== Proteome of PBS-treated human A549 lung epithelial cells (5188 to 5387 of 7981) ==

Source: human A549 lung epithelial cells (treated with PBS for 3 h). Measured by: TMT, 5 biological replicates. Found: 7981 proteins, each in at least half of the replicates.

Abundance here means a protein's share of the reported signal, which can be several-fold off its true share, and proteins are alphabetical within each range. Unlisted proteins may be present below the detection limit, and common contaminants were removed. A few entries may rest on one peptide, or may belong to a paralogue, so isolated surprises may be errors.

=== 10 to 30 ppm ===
  A0A087WZ30
  A2BEC9
  A5YW33
  A6ND97
  ACAD10 – Acyl-CoA dehydrogenase family member 10
  ACTR6 – Actin-related protein 6
  ACTR8 – Actin-related protein 8
  AEN – Apoptosis-enhancing nuclease
  AHDC1 – Transcription factor Gibbin
  ALG13 – UDP-N-acetylglucosamine transferase subunit ALG13
  AMD1 – S-adenosylmethionine decarboxylase proenzyme
  ANAPC2 – Anaphase-promoting complex subunit 2
  ANAPC4 – Anaphase-promoting complex subunit 4
  ANO10 – Anoctamin-10
  AP4B1 – AP-4 complex subunit beta-1
  APOO – MICOS complex subunit MIC26
  ARSA – Arylsulfatase A
  ASXL2 – Putative Polycomb group protein ASXL2
  ATAD2B – ATPase family AAA domain-containing protein 2B
  ATG9A – Autophagy-related protein 9A
  ATPAF2 – ATP synthase mitochondrial F1 complex assembly factor 2
  ATXN7L3B – Ataxin-7-like protein 3B
  AUH – Methylglutaconyl-CoA hydratase, mitochondrial
  AURKAIP1 – Small ribosomal subunit protein mS38
  B3GAT3 – Galactosylgalactosylxylosylprotein 3-beta-glucuronosyltransferase 3
  B3KNE9
  B4DU17
  B4E2B3
  B7Z5T4
  BCL3 – B-cell lymphoma 3 protein
  BCORL1 – BCL-6 corepressor-like protein 1
  BRCA1 – Breast cancer type 1 susceptibility protein
  C1GALT1C1 – C1GALT1-specific chaperone 1
  C1orf174 – UPF0688 protein C1orf174
  CAMLG – Guided entry of tail-anchored proteins factor CAMLG
  CARNMT1 – Carnosine N-methyltransferase
  CBR4 – 3-oxoacyl-[acyl-carrier-protein] reductase
  CCDC117 – Coiled-coil domain-containing protein 117
  CCDC32 – Coiled-coil domain-containing protein 32
  CCDC82 – Coiled-coil domain-containing protein 82
  CCDC85C – Coiled-coil domain-containing protein 85C
  CD47 – Leukocyte surface antigen CD47
  CD9 – CD9 antigen
  CDC45 – Cell division control protein 45 homolog
  CDS2 – Phosphatidate cytidylyltransferase 2
  CENPT – Centromere protein T
  CEP97 – Centrosomal protein of 97 kDa
  CHCHD6 – MICOS complex subunit MIC25
  CHMP4C – Charged multivesicular body protein 4c
  CNPY4 – Protein canopy homolog 4
  CRADD – Death domain-containing protein CRADD
  CSNK1G3 – Casein kinase I isoform gamma-3
  D3DPR9
  DCAF16 – DDB1- and CUL4-associated factor 16
  DCBLD1 – Discoidin, CUB and LCCL domain-containing protein 1
  DCUN1D5 – DCN1-like protein 5
  DGCR8 – Microprocessor complex subunit DGCR8
  DHX40 – Probable ATP-dependent RNA helicase DHX40
  DIAPH2 – Protein diaphanous homolog 2
  DOCK1 – Dedicator of cytokinesis protein 1
  DOCK6 – Dedicator of cytokinesis protein 6
  ELP6 – Elongator complex protein 6
  ENDOG – Endonuclease G, mitochondrial
  EXT2 – Exostosin-2
  FAH – Fumarylacetoacetase
  FAM168A – Protein FAM168A
  FAM204A – Protein FAM204A
  FAM210A – Protein FAM210A
  FBLIM1 – Filamin-binding LIM protein 1
  FGFR4 – Fibroblast growth factor receptor 4
  FKBP7 – Peptidyl-prolyl cis-trans isomerase FKBP7
  GAS7 – Growth arrest-specific protein 7
  GDE1 – Glycerophosphodiester phosphodiesterase 1
  GEMIN8 – Gem-associated protein 8
  GGT7 – Glutathione hydrolase 7
  GJA1 – Gap junction alpha-1 protein
  GLCE – D-glucuronyl C5-epimerase
  GRAMD1B – Protein Aster-B
  GRN – Progranulin
  GTF2H3 – General transcription factor IIH subunit 3
  GTF2H4 – General transcription factor IIH subunit 4
  GTF3A – Transcription factor IIIA
  HCFC2 – Host cell factor 2
  HELZ – Probable helicase with zinc finger domain
  HEXIM2 – Protein HEXIM2
  HMGN2 – Non-histone chromosomal protein HMG-17
  HMGXB4 – HMG domain-containing protein 4
  HNF4A – Hepatocyte nuclear factor 4-alpha
  hsa:138428
  hsa:440574
  hsa:51778
  HSBP1 – Heat shock factor-binding protein 1
  HSDL1 – Inactive hydroxysteroid dehydrogenase-like protein 1
  INPP5F – Phosphatidylinositide phosphatase SAC2
  INTS10 – Integrator complex subunit 10
  IPO8 – Importin-8
  IRAK4 – Interleukin-1 receptor-associated kinase 4
  KAT8 – Histone acetyltransferase KAT8
  KBTBD4 – Kelch repeat and BTB domain-containing protein 4
  KIDINS220 – Kinase D-interacting substrate of 220 kDa
  KIF18A – Kinesin-like protein KIF18A
  LANCL2 – LanC-like protein 2
  LDAH – Lipid droplet-associated hydrolase
  LENG9 – Leukocyte receptor cluster member 9
  LIG4 – DNA ligase 4
  LLGL1 – Lethal(2) giant larvae protein homolog 1
  LOXL2 – Lysyl oxidase homolog 2
  LPCAT4 – Lysophospholipid acyltransferase LPCAT4
  LYRM4 – LYR motif-containing protein 4
  MAF1 – Repressor of RNA polymerase III transcription MAF1 homolog
  MB21D2 – Nucleotidyltransferase MB21D2
  MBLAC2 – Acyl-coenzyme A thioesterase MBLAC2
  MCRIP1 – Mapk-regulated corepressor-interacting protein 1
  MFGE8 – Lactadherin
  MLLT3 – Protein AF-9
  MNT – Max-binding protein MNT
  MOB2 – MOB kinase activator 2
  MON1B – Vacuolar fusion protein MON1 homolog B
  MOSPD2 – Motile sperm domain-containing protein 2
  MRGBP – MRG/MORF4L-binding protein
  MRPS18C – Small ribosomal subunit protein bS18m
  MRPS24 – Small ribosomal subunit protein uS3m
  MTARC1 – Mitochondrial amidoxime-reducing component 1
  NKIRAS1 – NF-kappa-B inhibitor-interacting Ras-like protein 1
  NRDE2 – Nuclear exosome regulator NRDE2
  NSMAF – Protein FAN
  NTAQ1 – Protein N-terminal glutamine amidohydrolase
  NUDT22 – Uridine diphosphate glucose pyrophosphatase NUDT22
  PARS2 – Probable proline--tRNA ligase, mitochondrial
  PHACTR2 – Phosphatase and actin regulator 2
  PHLDA1 – Pleckstrin homology-like domain family A member 1
  PHLDA2 – Pleckstrin homology-like domain family A member 2
  PITPNC1 – Cytoplasmic phosphatidylinositol transfer protein 1
  PMF1 – Polyamine-modulated factor 1
  POP7 – Ribonuclease P protein subunit p20
  PPP1R11 – E3 ubiquitin-protein ligase PPP1R11
  PRR11 – Proline-rich protein 11
  PSRC1 – Proline/serine-rich coiled-coil protein 1
  RAB29 – Ras-related protein Rab-7L1
  RAB32 – Ras-related protein Rab-32
  RAB3IP – Rab-3A-interacting protein
  RANGRF – Ran guanine nucleotide release factor
  RAP2B – Ras-related protein Rap-2b
  RASA1 – Ras GTPase-activating protein 1
  RELL1 – RELT-like protein 1
  RFX7 – DNA-binding protein RFX7
  RIC8B – Chaperone Ric-8B
  RMDN2 – Regulator of microtubule dynamics protein 2
  RNASEH1 – Ribonuclease H1
  RNF111 – E3 ubiquitin-protein ligase Arkadia
  RPS6KB1 – Ribosomal protein S6 kinase beta-1
  S100A3 – Protein S100-A3
  SAR1B – Small COPII coat GTPase SAR1B
  SATB2 – DNA-binding protein SATB2
  SDHC – Succinate dehydrogenase cytochrome b560 subunit, mitochondrial
  SEC11C – Signal peptidase complex catalytic subunit SEC11C
  SELENOS – Selenoprotein S
  SHOC2 – Leucine-rich repeat protein SHOC-2
  SIRT5 – NAD-dependent protein deacylase sirtuin-5, mitochondrial
  SMPDL3B – Acid sphingomyelinase-like phosphodiesterase 3b
  SNX33 – Sorting nexin-33
  SNX8 – Sorting nexin-8
  SP9 – Transcription factor Sp9
  STK25 – Serine/threonine-protein kinase 25
  SUPT7L – STAGA complex 65 subunit gamma
  TAMM41 – Phosphatidate cytidylyltransferase, mitochondrial
  TATDN3 – Deoxyribonuclease TATDN3
  TBC1D4 – TBC1 domain family member 4
  TBPL1 – TATA box-binding protein-like 1
  TCEAL1 – Transcription elongation factor A protein-like 1
  TEAD1 – Transcriptional enhancer factor TEF-1
  TEFM – Transcription elongation factor, mitochondrial
  TGFB2 – Transforming growth factor beta-2 proprotein
  THAP1 – THAP domain-containing protein 1
  THAP12 – 52 kDa repressor of the inhibitor of the protein kinase
  THEM6 – Protein THEM6
  TIGD6 – Tigger transposable element-derived protein 6
  TMC1 – Transmembrane channel-like protein 1
  TMEM165 – Putative divalent cation/proton antiporter TMEM165
  TMEM230 – Transmembrane protein 230
  TMEM70 – Transmembrane protein 70, mitochondrial
  TMOD1 – Tropomodulin-1
  TOMM6 – Mitochondrial import receptor subunit TOM6 homolog
  TOP3B – DNA topoisomerase 3-beta-1
  TRIM27 – Zinc finger protein RFP
  TRIM4 – E3 ubiquitin-protein ligase TRIM4
  TRIM44 – Tripartite motif-containing protein 44
  TRMT11 – tRNA (guanine(10)-N(2))-methyltransferase TRMT11
  TRMT13 – tRNA:m(4)X modification enzyme TRM13 homolog
  TSC2 – Tuberin
  UBE2B – Ubiquitin-conjugating enzyme E2 B
  UBE3B – Ubiquitin-protein ligase E3B
  UBR2 – E3 ubiquitin-protein ligase UBR2
  VPS26C – Vacuolar protein sorting-associated protein 26C
  VPS51 – Vacuolar protein sorting-associated protein 51 homolog
  WDR62 – WD repeat-containing protein 62
  ZBTB33 – Transcriptional regulator Kaiso
  ZCCHC3 – Zinc finger CCHC domain-containing protein 3
  ZDHHC13 – Palmitoyltransferase ZDHHC13
  ZNF532 – Zinc finger protein 532